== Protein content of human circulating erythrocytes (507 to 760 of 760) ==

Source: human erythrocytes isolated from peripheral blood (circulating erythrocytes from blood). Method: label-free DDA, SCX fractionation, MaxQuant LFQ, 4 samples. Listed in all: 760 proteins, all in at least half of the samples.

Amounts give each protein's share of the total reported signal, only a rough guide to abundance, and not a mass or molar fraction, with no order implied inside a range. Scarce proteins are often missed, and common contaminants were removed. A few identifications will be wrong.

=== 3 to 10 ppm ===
AAMDC, Mth938 domain-containing protein [Q9H7C9]
AHSA1, Activator of 90 kDa heat shock protein ATPase homolog 1 [O95433]
AIDA, Axin interactor, dorsalization-associated protein [Q96BJ3]
ALB, Albumin [P02768]
ANP32A, Acidic leucine-rich nuclear phosphoprotein 32 family member A [P39687]
AP2M1, AP-2 complex subunit mu [Q96CW1]
ARIH2, E3 ubiquitin-protein ligase ARIH2 [O95376]
ATP6V1G1/ATP6V1G2, V-type proton ATPase subunit G 1 [O75348]
BPNT1, 3'(2'),5'-bisphosphate nucleotidase 1 [O95861]
CANX, Calnexin [P27824]
CARS1, Cysteine--tRNA ligase, cytoplasmic [P49589]
CD58, Lymphocyte function-associated antigen 3 [P19256]
CHMP4B, Charged multivesicular body protein 4b [Q9H444]
CLEC3B, Tetranectin [P05452]
CLIC2, Chloride intracellular channel protein 2 [O15247]
CLTB, Clathrin light chain B [P09497]
CNDP2, Cytosolic non-specific dipeptidase [Q96KP4]
COASY, Bifunctional coenzyme A synthase [Q13057]
COPS8, COP9 signalosome complex subunit 8 [Q99627]
CPNE1, Copine-1 [Q99829]
CSNK1A1/CSNK1A1L, Casein kinase I isoform alpha [P48729]
CUTA, Protein CutA [O60888]
DBI, Acyl-CoA-binding protein [P07108]
DCUN1D1, DCN1-like protein 1 [Q96GG9]
DENR, Density-regulated protein [O43583]
DHX9, ATP-dependent RNA helicase A [Q08211]
DNAJA2, DnaJ homolog subfamily A member 2 [O60884]
DNPEP, Aspartyl aminopeptidase [Q9ULA0]
DPCD, Protein DPCD [Q9BVM2]
EIF4E, Eukaryotic translation initiation factor 4E [P06730]
ENDOD1, Endonuclease domain-containing 1 protein [O94919]
ENOPH1, Enolase-phosphatase E1 [Q9UHY7]
EPRS1, Bifunctional glutamate/proline--tRNA ligase [P07814]
EPS15L1, Epidermal growth factor receptor substrate 15-like 1 [Q9UBC2]
FKBP3, Peptidyl-prolyl cis-trans isomerase FKBP3 [Q00688]
GBE1, 1,4-alpha-glucan-branching enzyme [Q04446]
GMFB, Glia maturation factor beta [P60983]
GMPPB, Mannose-1-phosphate guanylyltransferase catalytic subunit beta [Q9Y5P6]
GMPS, GMP synthase [glutamine-hydrolyzing] [P49915]
GSPT1, Eukaryotic peptide chain release factor GTP-binding subunit ERF3A [P15170]
HARS1, Histidine--tRNA ligase, cytoplasmic [P12081]
HEBP2, Heme-binding protein 2 [Q9Y5Z4]
HK1, Hexokinase-1 [P19367]
HNRNPH1, Heterogeneous nuclear ribonucleoprotein H [P31943]
HSPA5, Endoplasmic reticulum chaperone BiP [P11021]
HSPH1, Heat shock protein 105 kDa [Q92598]
IGBP1, Immunoglobulin-binding protein 1 [P78318]
KEL, Kell blood group glycoprotein [P23276]
KPNA1, Importin subunit alpha-5 [P52294]
LANCL2, LanC-like protein 2 [Q9NS86]
LHPP, Phospholysine phosphohistidine inorganic pyrophosphate phosphatase [Q9H008]
MAP2K3, Dual specificity mitogen-activated protein kinase kinase 3 [P46734]
MRI1, Methylthioribose-1-phosphate isomerase [Q9BV20]
MVD, Diphosphomevalonate decarboxylase [P53602]
NPL, N-acetylneuraminate lyase [Q9BXD5]
NQO2, Ribosyldihydronicotinamide dehydrogenase [quinone] [P16083]
NR2C2AP, Nuclear receptor 2C2-associated protein [Q86WQ0]
NUDCD1, NudC domain-containing protein 1 [Q96RS6]
P4HB, Protein disulfide-isomerase [P07237]
PDCD5, Programmed cell death protein 5 [O14737]
PFDN2, Prefoldin subunit 2 [Q9UHV9]
PITPNB, Phosphatidylinositol transfer protein beta isoform [P48739]
PPIL3, Peptidyl-prolyl cis-trans isomerase-like 3 [Q9H2H8]
PPP6C, Serine/threonine-protein phosphatase 6 catalytic subunit [O00743]
PRPS2, Ribose-phosphate pyrophosphokinase 2 [P11908]
PRPSAP1, Phosphoribosyl pyrophosphate synthase-associated protein 1 [Q14558]
RAB14, Ras-related protein Rab-14 [P61106]
RAB18, Ras-related protein Rab-18 [Q9NP72]
RAB21, Ras-related protein Rab-21 [Q9UL25]
RABGGTA, Geranylgeranyl transferase type-2 subunit alpha [Q92696]
RAP1B/RAP1BL, Ras-related protein Rap-1b [P61224]
RBM8A, RNA-binding protein 8A [Q9Y5S9]
RGS10, Regulator of G-protein signaling 10 [O43665]
RHAG, Ammonium transporter Rh type A [Q02094]
RIC8A, Chaperone Ric-8A [Q9NPQ8]
RIDA, 2-iminobutanoate/2-iminopropanoate deaminase [P52758]
RPS5, Small ribosomal subunit protein uS7 [P46782]
RSU1, Ras suppressor protein 1 [Q15404]
RTCA, RNA 3'-terminal phosphate cyclase [O00442]
SGTA, Small glutamine-rich tetratricopeptide repeat-containing protein alpha [O43765]
SLC40A1, Ferroportin [Q9NP59]
STAT5B/STAT5A, Signal transducer and activator of transcription 5B [P51692]
STX7, Syntaxin-7 [O15400]
SYNCRIP, Heterogeneous nuclear ribonucleoprotein Q [O60506]
TBC1D24, TBC1 domain family member 24 [Q9ULP9]
TFG, Protein TFG [Q92734]
THG1L, Probable tRNA(His) guanylyltransferase [Q9NWX6]
TMBIM1, Protein lifeguard 3 [Q969X1]
TMT1A, Thiol S-methyltransferase TMT1A [Q9H8H3]
TNPO1, Transportin-1 [Q92973]
TNS1, Tensin-1 [Q9HBL0]
TPT1, Translationally-controlled tumor protein [P13693]
UCHL5, Ubiquitin carboxyl-terminal hydrolase isozyme L5 [Q9Y5K5]
UFM1, Ubiquitin-fold modifier 1 [P61960]
USP47, Ubiquitin carboxyl-terminal hydrolase 47 [Q96K76]
USP7, Ubiquitin carboxyl-terminal hydrolase 7 [Q93009]
WDR81, WD repeat-containing protein 81 [Q562E7]
YKT6, Synaptobrevin homolog YKT6 [O15498]

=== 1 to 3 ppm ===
ACTR1B, Beta-centractin [P42025]
ADRM1, Proteasomal ubiquitin receptor ADRM1 [Q16186]
ANXA1, Annexin A1 [P04083]
ANXA4, Annexin A4 [P09525]
ANXA5, Annexin A5 [P08758]
AP2S1, AP-2 complex subunit sigma [P53680]
APOB, Apolipoprotein B-100 [P04114]
ATG4A, Cysteine protease ATG4A [Q8WYN0]
ATG7, Ubiquitin-like modifier-activating enzyme ATG7 [O95352]
BAG6, Large proline-rich protein BAG6 [P46379]
CAB39, Calcium-binding protein 39 [Q9Y376]
CBX3, Chromobox protein homolog 3 [Q13185]
CCNDBP1, Cyclin-D1-binding protein 1 [O95273]
CDV3, Protein CDV3 homolog [Q9UKY7]
CHMP5, Charged multivesicular body protein 5 [Q9NZZ3]
CIAPIN1, Anamorsin [Q6FI81]
CPNE3, Copine-3 [O75131]
CRK, Adapter molecule crk [P46108]
CSNK2A1/CSNK2A3, Casein kinase II subunit alpha [P68400]
CSTB, Cystatin-B [P04080]
CTPS1, CTP synthase 1 [P17812]
CTTN, Src substrate cortactin [Q14247]
CYRIB, CYFIP-related Rac1 interactor B [Q9NUQ9]
DCAF11, DDB1- and CUL4-associated factor 11 [Q8TEB1]
DCAF6, DDB1- and CUL4-associated factor 6 [Q58WW2]
DCAF8, DDB1- and CUL4-associated factor 8 [Q5TAQ9]
DCTN3, Dynactin subunit 3 [O75935]
DCTN5, Dynactin subunit 5 [Q9BTE1]
DNAJB4, DnaJ homolog subfamily B member 4 [Q9UDY4]
DNAJC13, DnaJ homolog subfamily C member 13 [O75165]
EHBP1L1, EH domain-binding protein 1-like protein 1 [Q8N3D4]
EIF2B1, Translation initiation factor eIF2B subunit alpha [Q14232]
EIF2B2, Translation initiation factor eIF2B subunit beta [P49770]
ELOB, Elongin-B [Q15370]
ENSA, Alpha-endosulfine [O43768]
EPS15, Epidermal growth factor receptor substrate 15 [P42566]
ERP44, Endoplasmic reticulum resident protein 44 [Q9BS26]
FLNA, Filamin-A [P21333]
GART, Trifunctional purine biosynthetic protein adenosine-3 [P22102]
GNAI3, Guanine nucleotide-binding protein G(i) subunit alpha-3 [P08754]
GNB1, Guanine nucleotide-binding protein G(I)/G(S)/G(T) subunit beta-1 [P62873]
HDDC2, 5'-deoxynucleotidase HDDC2 [Q7Z4H3]
HNRNPF, Heterogeneous nuclear ribonucleoprotein F [P52597]
HNRNPH3, Heterogeneous nuclear ribonucleoprotein H3 [P31942]
IGLL5/IGLC1/IGLC6, Immunoglobulin lambda-1 light chain [P0DOX8]
IPO11, Importin-11 [Q9UI26]
JUP, Junction plakoglobin [P14923]
LRRC57, Leucine-rich repeat-containing protein 57 [Q8N9N7]
MAT2B, Methionine adenosyltransferase 2 subunit beta [Q9NZL9]
MCTS1, Malignant T-cell-amplified sequence 1 [Q9ULC4]
MIEN1, Migration and invasion enhancer 1 [Q9BRT3]
MINDY3, Ubiquitin carboxyl-terminal hydrolase MINDY-3 [Q9H8M7]
MOB1B/MOB1A, MOB kinase activator 1B [Q7L9L4]
MYL6, Myosin light polypeptide 6 [P60660]
NADSYN1, Glutamine-dependent NAD(+) synthetase [Q6IA69]
NAMPT, Nicotinamide phosphoribosyltransferase [P43490]
NECAP2, Adaptin ear-binding coat-associated protein 2 [Q9NVZ3]
NRBP1, Nuclear receptor-binding protein [Q9UHY1]
NUDT4/NUDT4B, Diphosphoinositol polyphosphate phosphohydrolase 2 [Q9NZJ9]
OPTN, Optineurin [Q96CV9]
OSBP2, Oxysterol-binding protein 2 [Q969R2]
PCNP, PEST proteolytic signal-containing nuclear protein [Q8WW12]
PDAP1, 28 kDa heat- and acid-stable phosphoprotein [Q13442]
PDCD6, Programmed cell death protein 6 [O75340]
PDE12, 2',5'-phosphodiesterase 12 [Q6L8Q7]
PEF1, Peflin [Q9UBV8]
PIN1, Peptidyl-prolyl cis-trans isomerase NIMA-interacting 1 [Q13526]
PLAA, Phospholipase A-2-activating protein [Q9Y263]
PPCDC, Phosphopantothenoylcysteine decarboxylase [Q96CD2]
PPM1B, Protein phosphatase 1B [O75688]
PPP1CB, Serine/threonine-protein phosphatase PP1-beta catalytic subunit [P62140]
PPP2R5D, Serine/threonine-protein phosphatase 2A 56 kDa regulatory subunit delta isoform [Q14738]
PRKAR1A, cAMP-dependent protein kinase type I-alpha regulatory subunit [P10644]
PSMG3, Proteasome assembly chaperone 3 [Q9BT73]
PTBP1, Polypyrimidine tract-binding protein 1 [P26599]
PURA, Transcriptional activator protein Pur-alpha [Q00577]
PYCR3, Pyrroline-5-carboxylate reductase 3 [Q53H96]
RAB2A, Ras-related protein Rab-2A [P61019]
RAB8B, Ras-related protein Rab-8B [Q92930]
RABGGTB, Geranylgeranyl transferase type-2 subunit beta [P53611]
RALA/RALB, Ras-related protein Ral-A [P11233]
RARS1, Arginine--tRNA ligase, cytoplasmic [P54136]
RBX1, E3 ubiquitin-protein ligase RBX1 [P62877]
ROCK2, Rho-associated protein kinase 2 [O75116]
RPE, Ribulose-phosphate 3-epimerase [Q96AT9]
RPS6KA3, Ribosomal protein S6 kinase alpha-3 [P51812]
RRM1, Ribonucleoside-diphosphate reductase large subunit [P23921]
SCRN1, Secernin-1 [Q12765]
SEC22B, Vesicle-trafficking protein SEC22b [O75396]
SEMA7A, Semaphorin-7A [O75326]
SLK, STE20-like serine/threonine-protein kinase [Q9H2G2]
SNAP23, Synaptosomal-associated protein 23 [O00161]
STK24, Serine/threonine-protein kinase 24 [Q9Y6E0]
TARDBP, TAR DNA-binding protein 43 [Q13148]
TARS1, Threonine--tRNA ligase 1, cytoplasmic [P26639]
TATDN1, Deoxyribonuclease TATDN1 [Q6P1N9]
THBS1, Thrombospondin-1 [P07996]
TSG101, Tumor susceptibility gene 101 protein [Q99816]
TSTD1, Thiosulfate:glutathione sulfurtransferase [Q8NFU3]
TTC38, Tetratricopeptide repeat protein 38 [Q5R3I4]
TUBA4A, Tubulin alpha-4A chain [P68366]
UBA5, Ubiquitin-like modifier-activating enzyme 5 [Q9GZZ9]
UBXN1, UBX domain-containing protein 1 [Q04323]
VAC14, Protein VAC14 homolog [Q08AM6]
VAMP3/VAMP2, Vesicle-associated membrane protein 3 [Q15836]
VAPA, Vesicle-associated membrane protein-associated protein A [Q9P0L0]
VBP1, Prefoldin subunit 3 [P61758]
VPS37C, Vacuolar protein sorting-associated protein 37C [A5D8V6]
WDR91, WD repeat-containing protein 91 [A4D1P6]

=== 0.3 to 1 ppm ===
ABCC4, ATP-binding cassette sub-family C member 4 [O15439]
ABRAXAS2, BRISC complex subunit Abraxas 2 [Q15018]
ACSL6, Long-chain-fatty-acid--CoA ligase 6 [Q9UKU0]
ACTR3, Actin-related protein 3 [P61158]
ARF5, ADP-ribosylation factor 5 [P84085]
ASPSCR1, Tether containing UBX domain for GLUT4 [Q9BZE9]
ATG4B, Cysteine protease ATG4B [Q9Y4P1]
ATP7A, Copper-transporting ATPase 1 [Q04656]
CALR, Calreticulin [P27797]
CD99, CD99 antigen [P14209]
CDK6, Cyclin-dependent kinase 6 [Q00534]
CHORDC1, Cysteine and histidine-rich domain-containing protein 1 [Q9UHD1]
CIAO1, Probable cytosolic iron-sulfur protein assembly protein CIAO1 [O76071]
DPP9, Dipeptidyl peptidase 9 [Q86TI2]
DPYSL2, Dihydropyrimidinase-related protein 2 [Q16555]
EIF2S2, Eukaryotic translation initiation factor 2 subunit 2 [P20042]
EIF4A3, Eukaryotic initiation factor 4A-III [P38919]
EIF4EBP1, Eukaryotic translation initiation factor 4E-binding protein 1 [Q13541]
FTH1, Ferritin heavy chain [P02794]
GANAB, Neutral alpha-glucosidase AB [Q14697]
GNG2, Guanine nucleotide-binding protein G(I)/G(S)/G(O) subunit gamma-2 [P59768]
GSTM3, Glutathione S-transferase Mu 3 [P21266]
HBS1L, HBS1-like protein [Q9Y450]
HGFAC, Hepatocyte growth factor activator serine protease [Q04756]
LSM2, U6 snRNA-associated Sm-like protein LSm2 [Q9Y333]
MAGOHB, Protein mago nashi homolog 2 [Q96A72]
NAXE, NAD(P)H-hydrate epimerase [Q8NCW5]
OSTF1, Osteoclast-stimulating factor 1 [Q92882]
PANK4, 4'-phosphopantetheine phosphatase [Q9NVE7]
PDIA3, Protein disulfide-isomerase A3 [P30101]
RIMOC1, RAB7A-interacting MON1-CCZ1 complex subunit 1 [A6NDU8]
SHMT1, Serine hydroxymethyltransferase, cytosolic [P34896]
SKIC3, Superkiller complex protein 3 [Q6PGP7]
SMYD5, Protein-lysine N-trimethyltransferase SMYD5 [Q6GMV2]
SNX5, Sorting nexin-5 [Q9Y5X3]
STXBP2, Syntaxin-binding protein 2 [Q15833]
TCEA1, Transcription elongation factor A protein 1 [P23193]
TLN2, Talin-2 [Q9Y4G6]
USO1, General vesicular transport factor p115 [O60763]
USP24, Ubiquitin carboxyl-terminal hydrolase 24 [Q9UPU5]
VCL, Vinculin [P18206]
YBX1, Y-box-binding protein 1 [P67809]
ZC3HAV1, Zinc finger CCCH-type antiviral protein 1 [Q7Z2W4]

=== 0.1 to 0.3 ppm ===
ATL3, Atlastin-3 [Q6DD88]
COPZ1, Coatomer subunit zeta-1 [P61923]
DDX3X, ATP-dependent RNA helicase DDX3X [O00571]
SEPSECS, O-phosphoseryl-tRNA(Sec) selenium transferase [Q9HD40]